Title: Extracellular matrix organizing protein FRAS1 (Fras1) in Mus musculus [Q80T14]

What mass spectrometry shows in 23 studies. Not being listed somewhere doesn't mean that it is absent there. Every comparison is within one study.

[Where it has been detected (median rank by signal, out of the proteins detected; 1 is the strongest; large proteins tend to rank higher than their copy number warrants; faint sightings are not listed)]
- posterior presomitic mesoderm: no. 100 of 7400 (1 study)
- anterior presomitic mesoderm: no. 160 of 7500 (1 study)
- somites: no. 180 of 7500 (1 study)
- amniotic fluid: no. 310 of 530 (1 study)
- GT1-7 cells: no. 1800 of 3700 (1 study)
- mIMCD3 cells: no. 2400 of 5400 (1 study)
- kidney: no. 3700 of 7100 (4 studies, 2400 to 5200)
- glomerulus: no. 4000 of 7200 (2 studies)
- MIN6 cells: no. 4500 of 8300 (1 study)
- kidney glomerulus: no. 4600 of 8800 (1 study)
- cardiac outflow tract: no. 4000 of 6200 (1 study)
- liver: no. 4600 of 7000 (1 study)
- cortical neurons: no. 5100 of 8600 (1 study)
- primary neurons: no. 6300 of 9200 (1 study)

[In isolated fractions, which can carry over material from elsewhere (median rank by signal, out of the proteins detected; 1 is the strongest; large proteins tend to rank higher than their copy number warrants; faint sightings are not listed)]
- SCLC cells, extracellular vesicles: no. 530 of 2300 (1 study)
- lung, extracellular vesicles: no. 750 of 2600 (1 study)

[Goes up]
- 120 h vs 0 h — mouse embryonic stem cell-derived gastruloids — quantified only in 120 h (n=3)
- unilateral ureteral obstruction vs sham operation — kidney of adult mice — 2.4-fold (n=5)

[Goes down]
- day 15 vs day 13 — amniotic fluid of mouse fetuses — 7.4-fold (n=3)
- CCl4 vs olive oil control — liver of male C57BL/6 mice — 1.7-fold (n=3)
- 32 °C vs 37 °C, both in 350 mOsm/l medium — quiescent primary lung fibroblasts from mice, grown to confluence in culture — 1.9-fold (n=2)

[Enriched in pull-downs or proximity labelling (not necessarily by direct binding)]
- anti-IgLON5 antibody-induced IgLON5 cluster proximity labeling vs control IgG labeling — primary hippocampal neurons from wild-type neonatal mice cultured to DIV12, biotinylated by antibody-guided proximity labeling — 3.8-fold (n=4)

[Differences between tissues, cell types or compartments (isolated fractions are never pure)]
- brain capillary fraction vs whole brain lysate — Mus musculus — 5.7-fold higher (n=4)
- posterior PSM vs anterior PSM — Mus musculus — 1.6-fold higher (n=3)